# Neurospora crassa NCU00486 S-adenosylmethionine-dependent methyltransferase-like protein

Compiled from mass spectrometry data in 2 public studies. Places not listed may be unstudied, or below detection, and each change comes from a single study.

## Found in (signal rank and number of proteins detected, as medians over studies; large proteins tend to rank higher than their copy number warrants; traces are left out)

* mycelium  no. 1600 of 3600 (1 study)
* conidia  no. 2100 of 3600 (1 study)
* cultured cells  no. 2300 of 3600 (1 study)